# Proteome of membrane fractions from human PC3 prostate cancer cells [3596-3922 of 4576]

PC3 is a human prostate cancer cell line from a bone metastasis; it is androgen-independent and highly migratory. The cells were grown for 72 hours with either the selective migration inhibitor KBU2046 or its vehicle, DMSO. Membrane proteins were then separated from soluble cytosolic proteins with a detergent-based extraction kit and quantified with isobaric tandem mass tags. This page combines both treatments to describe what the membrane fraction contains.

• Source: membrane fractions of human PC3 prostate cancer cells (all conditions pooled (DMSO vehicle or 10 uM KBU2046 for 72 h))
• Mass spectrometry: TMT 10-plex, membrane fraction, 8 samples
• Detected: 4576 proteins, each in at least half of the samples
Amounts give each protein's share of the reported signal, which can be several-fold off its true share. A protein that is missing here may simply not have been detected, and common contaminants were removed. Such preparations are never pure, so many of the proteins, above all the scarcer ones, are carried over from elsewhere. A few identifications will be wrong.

3596. CDK7 | 38 ppm, annotated in: nucleus and cytoplasm
3597. HDAC6 | 38 ppm, annotated in: cytoplasm and cytoskeleton
3598. DDAH2 | 38 ppm, annotated in: cytoplasm and mitochondrion
3599. ARHGDIA | 38 ppm, annotated in: cytoplasm
3600. NAPEPLD | 38 ppm, annotated in: Golgi and early endosome membrane
3601. DSEL | 38 ppm, annotated in: membrane
3602. PLK1 | 38 ppm, annotated in: nucleus and chromosome
3603. SBNO1 | 38 ppm, annotated in: nucleus
3604. MTM1 | 38 ppm, annotated in: cytoplasm and cell membrane
3605. SDCBP | 38 ppm, annotated in: cell junction and focal adhesion
3606. PPP6R3 | 38 ppm, annotated in: cytoplasm and nucleus
3607. ADD1 | 38 ppm, annotated in: cytoplasm and cytoskeleton
3608. TES | 38 ppm, annotated in: cytoplasm and cell junction
3609. MAPKAPK2 | 38 ppm, annotated in: cytoplasm and nucleus
3610. SCRN1 | 38 ppm, annotated in: cytoplasm
3611. SGPP1 | 38 ppm, annotated in: endoplasmic reticulum and cell membrane
3612. CNOT11 | 38 ppm, annotated in: cytoplasm and nucleus
3613. POLR2H | 38 ppm, annotated in: nucleus and nucleolus
3614. DKK1 | 38 ppm, annotated in: secreted
3615. CDIPT | 38 ppm, annotated in: endoplasmic reticulum and cell membrane
3616. THOC3 | 38 ppm, annotated in: nucleus
3617. WDR89 | 38 ppm
3618. LIPA | 38 ppm, annotated in: lysosome
3619. MFAP1 | 38 ppm, annotated in: nucleus
3620. PTCD2 | 37 ppm, annotated in: mitochondrion
3621. BCL10 | 37 ppm, annotated in: cytoplasm and perinuclear region
3622. ERG28 | 37 ppm, annotated in: endoplasmic reticulum
3623. PPP1R13L | 37 ppm, annotated in: cytoplasm and nucleus
3624. BRMS1L | 37 ppm, annotated in: nucleus
3625. DNM1 | 37 ppm, annotated in: cell membrane and membrane
3626. DDX49 | 37 ppm, annotated in: nucleus and nucleolus
3627. TMEM245 | 37 ppm, annotated in: membrane
3628. HLCS | 37 ppm, annotated in: cytoplasm and mitochondrion
3629. IGF1R | 37 ppm, annotated in: cell membrane
3630. CCDC127 | 37 ppm
3631. PLEKHA7 | 37 ppm, annotated in: cell junction and adherens junction
3632. RETREG2 | 37 ppm, annotated in: endoplasmic reticulum
3633. CCNH | 37 ppm, annotated in: nucleus
3634. NGEF | 37 ppm, annotated in: cytoplasm and membrane
3635. EIF1B | 37 ppm
3636. VAMP4 | 37 ppm, annotated in: Golgi
3637. TOM1L1 | 37 ppm, annotated in: Golgi and endosome membrane
3638. SQSTM1 | 37 ppm, annotated in: cytoplasmic vesicle and autophagosome
3639. APRT | 37 ppm, annotated in: cytoplasm
3640. RPA2 | 37 ppm, annotated in: nucleus and pml body
3641. PGLS | 37 ppm, annotated in: cytoplasm
3642. NOS1AP | 37 ppm, annotated in: cell projection and filopodium
3643. DNAAF5 | 37 ppm, annotated in: cytoplasm and dynein axonemal particle
3644. HAT1 | 37 ppm, annotated in: nucleus and mitochondrion
3645. ZYG11B | 36 ppm, annotated in: cytoplasm
3646. DHX57 | 36 ppm
3647. PDCD5 | 36 ppm
3648. ARAP1 | 36 ppm, annotated in: cytoplasm and Golgi
3649. TXLNG | 36 ppm, annotated in: nucleus and cytoplasm
3650. FXR2 | 36 ppm, annotated in: cytoplasm and cytoplasmic ribonucleoprotein granule
3651. B3GNT3 | 36 ppm, annotated in: Golgi
3652. MTERF4 | 36 ppm, annotated in: mitochondrion
3653. DCAF5 | 36 ppm
3654. AKAP17A | 36 ppm, annotated in: nucleus
3655. YTHDC2 | 36 ppm, annotated in: cytoplasm and perinuclear region
3656. EXOSC2 | 36 ppm, annotated in: cytoplasm and nucleus
3657. COPS7B | 36 ppm, annotated in: cytoplasm and nucleus
3658. CLSPN | 36 ppm, annotated in: nucleus
3659. PRKCH | 36 ppm, annotated in: cytoplasm
3660. HSPBP1 | 36 ppm
3661. GTF3C4 | 36 ppm, annotated in: nucleus
3662. TK2 | 36 ppm, annotated in: mitochondrion
3663. PPP1R18 | 36 ppm, annotated in: cytoplasm and cytoskeleton
3664. COX6A1 | 36 ppm, annotated in: mitochondrion
3665. CNNM2 | 36 ppm, annotated in: cell membrane
3666. STK26 | 36 ppm, annotated in: cytoplasm and Golgi
3667. C18orf32 | 36 ppm, annotated in: endoplasmic reticulum and lipid droplet
3668. TALDO1 | 36 ppm, annotated in: nucleus and cytoplasm
3669. ADCK5 | 36 ppm, annotated in: membrane
3670. NOC4L | 36 ppm, annotated in: nucleus and nucleolus
3671. IGFBP4 | 35 ppm, annotated in: secreted
3672. ERCC2 | 35 ppm, annotated in: nucleus and cytoplasm
3673. PGS1 | 35 ppm, annotated in: mitochondrion
3674. CGGBP1 | 35 ppm, annotated in: nucleus
3675. SLC26A6 | 35 ppm, annotated in: cell membrane and apical cell membrane
3676. ERCC6L | 35 ppm, annotated in: chromosome and centromere
3677. SEC14L1 | 35 ppm, annotated in: cytoplasm and Golgi
3678. TNFRSF11A | 35 ppm, annotated in: cell membrane and membrane raft
3679. VPS33B | 35 ppm, annotated in: late endosome membrane and lysosome
3680. SLC25A16 | 35 ppm, annotated in: mitochondrion
3681. CHMP5 | 35 ppm, annotated in: cytoplasm and cytosol
3682. SIRT2 | 35 ppm, annotated in: nucleus and cytoplasm
3683. EIF2B5 | 35 ppm, annotated in: cytoplasm and cytosol
3684. TOE1 | 35 ppm, annotated in: nucleus and nucleolus
3685. P3H4 | 35 ppm, annotated in: endoplasmic reticulum
3686. ATP1A3 | 35 ppm, annotated in: cell membrane
3687. SLC12A4 | 35 ppm, annotated in: cell membrane
3688. DERL2 | 35 ppm, annotated in: endoplasmic reticulum
3689. TMEM120B | 35 ppm, annotated in: nucleus
3690. KIAA1191 | 35 ppm, annotated in: cytoplasm
3691. XPR1 | 35 ppm, annotated in: cell membrane
3692. COA6 | 35 ppm, annotated in: mitochondrion
3693. SEC13 | 35 ppm, annotated in: cytoplasmic vesicle and copii-coated vesicle membrane
3694. FOSL1 | 35 ppm, annotated in: nucleus
3695. NDUFA8 | 35 ppm, annotated in: mitochondrion
3696. SOD1 | 35 ppm, annotated in: cytoplasm and nucleus
3697. RAB43 | 35 ppm, annotated in: cytoplasmic vesicle and phagosome
3698. CDC42EP4 | 35 ppm, annotated in: endomembrane system and cytoplasm
3699. SPC24 | 35 ppm, annotated in: nucleus and chromosome
3700. COL12A1 | 35 ppm, annotated in: secreted and extracellular space
3701. ABHD14A | 35 ppm, annotated in: cytoplasm and membrane
3702. PLCG1 | 35 ppm, annotated in: cell projection and lamellipodium
3703. PIGG | 35 ppm, annotated in: endoplasmic reticulum
3704. PBDC1 | 35 ppm
3705. ATP6V1B1 | 35 ppm, annotated in: apical cell membrane and basolateral cell membrane
3706. RAB27B | 35 ppm, annotated in: membrane and late endosome
3707. SELENOO | 35 ppm, annotated in: mitochondrion
3708. DPY19L1 | 35 ppm, annotated in: endoplasmic reticulum
3709. NDUFAF5 | 34 ppm, annotated in: mitochondrion
3710. ACTL6A | 34 ppm, annotated in: nucleus
3711. TMEM38B | 34 ppm, annotated in: endoplasmic reticulum
3712. SNX17 | 34 ppm, annotated in: cytoplasm and early endosome
3713. DNM1L | 34 ppm, annotated in: cytoplasm and cytosol
3714. FRMD3 | 34 ppm, annotated in: membrane
3715. KIAA1671 | 34 ppm
3716. EPS8 | 34 ppm, annotated in: cytoplasm and cell cortex
3717. CWC22 | 34 ppm, annotated in: nucleus
3718. POM121C | 34 ppm, annotated in: nucleus and nuclear pore complex
3719. ATP6V1D | 34 ppm, annotated in: membrane and cytoplasmic vesicle
3720. POLR1F | 34 ppm, annotated in: nucleus and nucleolus
3721. TMEM67 | 34 ppm, annotated in: cell membrane and endoplasmic reticulum
3722. DMAC2L | 34 ppm, annotated in: mitochondrion
3723. MAP4K3 | 34 ppm
3724. ATP11B | 34 ppm, annotated in: recycling endosome membrane and early endosome
3725. MLPH | 34 ppm, annotated in: cytoplasm
3726. ANGEL2 | 34 ppm
3727. MCOLN1 | 34 ppm, annotated in: late endosome membrane and lysosome
3728. H1-10 | 34 ppm, annotated in: nucleus and chromosome
3729. TERF2IP | 34 ppm, annotated in: nucleus and cytoplasm
3730. TBL1X | 34 ppm, annotated in: nucleus
3731. PTTG1IP | 34 ppm, annotated in: membrane and cytoplasm
3732. C1GALT1C1 | 34 ppm, annotated in: membrane
3733. ATP6V1F | 34 ppm, annotated in: cytoplasmic vesicle and secretory vesicle
3734. EMC6 | 34 ppm, annotated in: endoplasmic reticulum
3735. TNPO3 | 34 ppm, annotated in: nucleus and cytoplasm
3736. ARHGEF40 | 34 ppm, annotated in: cytoplasm
3737. ADNP | 34 ppm, annotated in: nucleus and chromosome
3738. PPP2R1B | 33 ppm
3739. WWTR1 | 33 ppm, annotated in: nucleus and cytoplasm
3740. TMEM68 | 33 ppm, annotated in: endoplasmic reticulum
3741. RO60 | 33 ppm, annotated in: cytoplasm
3742. ABHD4 | 33 ppm
3743. DNPEP | 33 ppm, annotated in: cytoplasm
3744. GTF3C3 | 33 ppm, annotated in: nucleus
3745. LSM14B | 33 ppm, annotated in: cytoplasm and cytoplasmic ribonucleoprotein granule
3746. MOCS1 | 33 ppm
3747. CIAO2B | 33 ppm, annotated in: nucleus and cytoplasm
3748. MTMR3 | 33 ppm, annotated in: cytoplasm and cytosol
3749. GPAM | 33 ppm, annotated in: mitochondrion
3750. DHRS3 | 33 ppm, annotated in: membrane
3751. IRF2BPL | 33 ppm, annotated in: nucleus
3752. COG1 | 33 ppm, annotated in: Golgi
3753. MED21 | 33 ppm, annotated in: nucleus
3754. CCDC22 | 33 ppm, annotated in: endosome and cytoplasm
3755. MPDU1 | 33 ppm, annotated in: membrane
3756. NEK7 | 33 ppm, annotated in: nucleus and cytoplasm
3757. GSDMD | 33 ppm, annotated in: cytoplasm and cytosol
3758. BTBD2 | 33 ppm, annotated in: cytoplasm
3759. RHOA | 33 ppm, annotated in: cell membrane and cytoplasm
3760. MED8 | 33 ppm, annotated in: nucleus
3761. EIF4B | 33 ppm
3762. CST3 | 33 ppm, annotated in: secreted
3763. DPYSL2 | 33 ppm, annotated in: cytoplasm and cytosol
3764. LRP8 | 32 ppm, annotated in: cell membrane and secreted
3765. PPP2R5E | 32 ppm, annotated in: cytoplasm
3766. SUMO1 | 32 ppm, annotated in: nucleus and cytoplasm
3767. MROH1 | 32 ppm, annotated in: lysosome
3768. PARP2 | 32 ppm, annotated in: nucleus and chromosome
3769. FARP1 | 32 ppm, annotated in: cell membrane and synapse
3770. DCP1A | 32 ppm, annotated in: cytoplasm and p-body
3771. SEPTIN10 | 32 ppm, annotated in: cytoplasm and cytoskeleton
3772. CHTOP | 32 ppm, annotated in: nucleus and nucleolus
3773. TRIM32 | 32 ppm, annotated in: cytoplasm and mitochondrion
3774. TNFRSF12A | 32 ppm, annotated in: membrane
3775. NDE1 | 32 ppm, annotated in: cytoplasm and cytoskeleton
3776. OCC1 | 32 ppm
3777. UBE2J2 | 32 ppm, annotated in: endoplasmic reticulum
3778. NELFB | 32 ppm, annotated in: nucleus
3779. ZCCHC24 | 32 ppm
3780. ABHD17B | 32 ppm, annotated in: cell membrane and recycling endosome membrane
3781. CTDNEP1 | 32 ppm, annotated in: endoplasmic reticulum and nucleus
3782. RAB9B | 32 ppm, annotated in: cell membrane and cytoplasmic vesicle
3783. UPF3B | 32 ppm, annotated in: nucleus and cytoplasm
3784. PALM | 32 ppm, annotated in: cell membrane and cell projection
3785. TNRC6A | 32 ppm, annotated in: cytoplasm and p-body
3786. POLR2F | 32 ppm, annotated in: nucleus and nucleolus
3787. NEK1 | 32 ppm, annotated in: nucleus and cytoplasm
3788. TMEM260 | 32 ppm, annotated in: endoplasmic reticulum and membrane
3789. BOD1 | 32 ppm, annotated in: cytoplasm and cytoskeleton
3790. TMEM126B | 32 ppm, annotated in: mitochondrion
3791. SLC2A1 | 32 ppm, annotated in: cell membrane and melanosome
3792. USP30 | 32 ppm, annotated in: mitochondrion
3793. RPP38 | 32 ppm, annotated in: nucleus and nucleolus
3794. BRI3BP | 32 ppm, annotated in: mitochondrion
3795. PIGN | 32 ppm, annotated in: endoplasmic reticulum
3796. ESF1 | 32 ppm, annotated in: nucleus and nucleolus
3797. CDC42EP2 | 32 ppm, annotated in: endomembrane system and cytoplasm
3798. KYAT3 | 32 ppm
3799. EFNB1 | 31 ppm, annotated in: cell membrane and membrane raft
3800. HINT1 | 31 ppm, annotated in: cytoplasm and nucleus
3801. PRKAG1 | 31 ppm
3802. ARHGAP11A | 31 ppm, annotated in: nucleus
3803. DMXL2 | 31 ppm, annotated in: cytoplasmic vesicle and secretory vesicle
3804. NHSL3 | 31 ppm
3805. GMIP | 31 ppm
3806. PHF8 | 31 ppm, annotated in: nucleus and nucleolus
3807. JUNB | 31 ppm, annotated in: nucleus
3808. ABLIM3 | 31 ppm, annotated in: cytoplasm
3809. RBM23 | 31 ppm, annotated in: nucleus
3810. SYNRG | 31 ppm, annotated in: cytoplasm and Golgi
3811. ACOT13 | 31 ppm, annotated in: cytoplasm and cytosol
3812. GOLPH3L | 31 ppm, annotated in: Golgi
3813. LSM14A | 31 ppm, annotated in: cytoplasm and p-body
3814. FBXL18 | 31 ppm
3815. SLC49A4 | 31 ppm, annotated in: lysosome
3816. TOMM40L | 31 ppm, annotated in: mitochondrion
3817. RNF149 | 31 ppm, annotated in: membrane
3818. BCL7A | 31 ppm
3819. SLC9A1 | 31 ppm, annotated in: cell membrane and basolateral cell membrane
3820. CDCA8 | 31 ppm, annotated in: nucleus and nucleolus
3821. ULBP1 | 31 ppm, annotated in: cell membrane and endoplasmic reticulum
3822. NTMT1 | 31 ppm, annotated in: nucleus
3823. SAMD8 | 31 ppm, annotated in: endoplasmic reticulum
3824. LMBR1 | 31 ppm, annotated in: membrane
3825. NSUN5 | 31 ppm, annotated in: nucleus and nucleolus
3826. ENDOG | 31 ppm, annotated in: mitochondrion
3827. SMARCAD1 | 31 ppm, annotated in: nucleus and chromosome
3828. NOL11 | 30 ppm, annotated in: nucleus and nucleolus
3829. PSIP1 | 30 ppm, annotated in: nucleus
3830. PARD6B | 30 ppm, annotated in: cytoplasm and cell membrane
3831. SIN3B | 30 ppm, annotated in: nucleus
3832. IFT74 | 30 ppm, annotated in: cell projection and cilium
3833. LARP4B | 30 ppm, annotated in: cytoplasm and cytosol
3834. FRMD5 | 30 ppm, annotated in: membrane and cell junction
3835. RECQL4 | 30 ppm, annotated in: cytoplasm and nucleus
3836. POLR3C | 30 ppm, annotated in: nucleus
3837. METTL2B | 30 ppm, annotated in: cytoplasm
3838. ELAVL4 | 30 ppm, annotated in: cytoplasm and perikaryon
3839. CERCAM | 30 ppm, annotated in: endoplasmic reticulum
3840. USP11 | 30 ppm, annotated in: nucleus and cytoplasm
3841. TIAL1 | 30 ppm, annotated in: nucleus and cytoplasm
3842. SURF1 | 30 ppm, annotated in: mitochondrion
3843. RHBDF2 | 30 ppm, annotated in: endoplasmic reticulum and cell membrane
3844. ABCC10 | 30 ppm, annotated in: cell membrane and basolateral cell membrane
3845. TRIM47 | 30 ppm, annotated in: cytoplasm and nucleus
3846. OSBPL1A | 30 ppm, annotated in: late endosome
3847. BRK1 | 30 ppm, annotated in: cytoplasm and cytoskeleton
3848. RHBDD1 | 30 ppm, annotated in: endoplasmic reticulum and mitochondrion
3849. C3orf33 | 30 ppm, annotated in: membrane and secreted
3850. IWS1 | 30 ppm, annotated in: nucleus
3851. FADD | 29 ppm, annotated in: cytoplasm
3852. MSRB3 | 29 ppm, annotated in: endoplasmic reticulum and mitochondrion
3853. SMG1 | 29 ppm, annotated in: nucleus and cytoplasm
3854. CLN5 | 29 ppm, annotated in: lysosome and membrane
3855. RILPL1 | 29 ppm, annotated in: cytoplasm and cytosol
3856. G3BP2 | 29 ppm, annotated in: cytoplasm and stress granule
3857. ALG11 | 29 ppm, annotated in: endoplasmic reticulum
3858. SCAF1 | 29 ppm, annotated in: nucleus
3859. NDUFS4 | 29 ppm, annotated in: mitochondrion
3860. BLOC1S2 | 29 ppm, annotated in: cytoplasm and cytoskeleton
3861. RFFL | 29 ppm, annotated in: cytoplasm and cytosol
3862. RBM34 | 29 ppm, annotated in: nucleus and nucleolus
3863. HDGFL3 | 29 ppm, annotated in: nucleus
3864. GCNT2 | 29 ppm, annotated in: Golgi
3865. RPP40 | 29 ppm, annotated in: nucleus and nucleolus
3866. MAT2B | 29 ppm
3867. SPG21 | 29 ppm, annotated in: cytoplasm and cytosol
3868. MRPL34 | 29 ppm, annotated in: mitochondrion
3869. CDK16 | 29 ppm, annotated in: cytoplasm and cytoplasmic vesicle
3870. TRIM37 | 29 ppm, annotated in: chromosome and cytoplasm
3871. FKTN | 29 ppm, annotated in: Golgi and cytoplasm
3872. NUDT8 | 29 ppm, annotated in: mitochondrion
3873. RBM15B | 29 ppm, annotated in: nucleus and nucleoplasm
3874. AGPAT1 | 29 ppm, annotated in: endoplasmic reticulum
3875. POLA1 | 29 ppm, annotated in: nucleus and cytoplasm
3876. KIFC1 | 29 ppm, annotated in: nucleus and cytoplasm
3877. INHBB | 29 ppm, annotated in: secreted
3878. KDELR1 | 29 ppm, annotated in: Golgi and cytoplasmic vesicle
3879. ZFYVE27 | 29 ppm, annotated in: recycling endosome membrane and endoplasmic reticulum
3880. CLDND1 | 29 ppm, annotated in: cell junction and tight junction
3881. LSR | 29 ppm, annotated in: cell membrane and cell junction
3882. COMMD10 | 29 ppm, annotated in: cytoplasm and nucleus
3883. SLITRK4 | 28 ppm, annotated in: membrane and cell membrane
3884. TRIM26 | 28 ppm, annotated in: cytoplasm and nucleus
3885. GTF3C1 | 28 ppm, annotated in: nucleus
3886. PANK4 | 28 ppm, annotated in: cytoplasm
3887. LZTS2 | 28 ppm, annotated in: cytoplasm and cytoskeleton
3888. SEL1L3 | 28 ppm, annotated in: membrane
3889. SACS | 28 ppm, annotated in: cytoplasm
3890. NAGLU | 28 ppm, annotated in: lysosome
3891. ITGB5 | 28 ppm, annotated in: cell membrane
3892. RPA3 | 28 ppm, annotated in: nucleus
3893. GTPBP2 | 28 ppm
3894. DAB2 | 28 ppm, annotated in: cytoplasm and cytoplasmic vesicle
3895. NOTCH2 | 28 ppm, annotated in: cell membrane and nucleus
3896. ENSA | 28 ppm, annotated in: cytoplasm
3897. NSRP1 | 28 ppm, annotated in: nucleus
3898. BSDC1 | 28 ppm
3899. GLYR1 | 28 ppm, annotated in: nucleus and chromosome
3900. ADCY3 | 28 ppm, annotated in: cell membrane and cytoplasm
3901. PDCD10 | 28 ppm, annotated in: cytoplasm and Golgi
3902. PFKL | 28 ppm, annotated in: cytoplasm
3903. GLIPR1 | 28 ppm, annotated in: membrane
3904. METAP2 | 28 ppm, annotated in: cytoplasm
3905. METTL15 | 28 ppm, annotated in: mitochondrion
3906. IL17RA | 28 ppm, annotated in: cell membrane and secreted
3907. PPP1R9A | 28 ppm, annotated in: cytoplasm and cytoskeleton
3908. FAM120B | 28 ppm, annotated in: nucleus
3909. UCHL5 | 28 ppm, annotated in: cytoplasm and nucleus
3910. ANP32B | 28 ppm, annotated in: nucleus and cytoplasm
3911. DCPS | 28 ppm, annotated in: cytoplasm and nucleus
3912. BAK1 | 28 ppm, annotated in: mitochondrion
3913. RNH1 | 28 ppm, annotated in: cytoplasm and nucleus
3914. OXR1 | 28 ppm, annotated in: mitochondrion
3915. SNX11 | 27 ppm, annotated in: cell membrane and endosome
3916. TRPC4AP | 27 ppm, annotated in: cytoplasm and perinuclear region
3917. DDX55 | 27 ppm, annotated in: nucleus and nucleoplasm
3918. DR1 | 27 ppm, annotated in: nucleus
3919. CTPS1 | 27 ppm, annotated in: cytoplasm and cytosol
3920. L3HYPDH | 27 ppm
3921. THOC5 | 27 ppm, annotated in: nucleus and cytoplasm
3922. RABAC1 | 27 ppm, annotated in: cell membrane and cytoplasm